# Central carbon and nucleotide metabolites in the sham-operated rat retina, 5 minutes after surgery

Retinas were taken from the control eyes of adult male Brown-Norway rats. These eyes went through every step of a retinal detachment procedure except injection into the subretinal space, and were collected 5 minutes afterwards. A targeted hydrophilic-interaction LC-MS panel measured glycolytic, pentose phosphate, TCA cycle, nucleotide and redox-cofactor metabolites. The study as a whole asks how glycolysis and its branch pathways are regulated when photoreceptors are under stress.

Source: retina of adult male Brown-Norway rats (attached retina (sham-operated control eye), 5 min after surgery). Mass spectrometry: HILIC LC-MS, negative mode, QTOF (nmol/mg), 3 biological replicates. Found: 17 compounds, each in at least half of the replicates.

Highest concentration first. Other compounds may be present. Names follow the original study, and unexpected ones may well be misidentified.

Citric acid; Ribose phosphate; Glucose 6-phosphate; Malic acid; AMP; ADP; ATP; NAD+; 3-Phosphoglyceric acid; Sedoheptulose 7-phosphate; Fructose 1,6-bisphosphate; NADPH; NADH; FAD; NADP+; 6-Phosphogluconic acid; Acetoacetyl-CoA.

Citric acid, ribose phosphate and glucose 6-phosphate are the most abundant measured metabolites. AMP and ADP both exceed ATP, which may partly reflect ATP breakdown between euthanasia and freezing of the tissue. NADPH is higher than NADP+, consistent with a reduced NADP pool.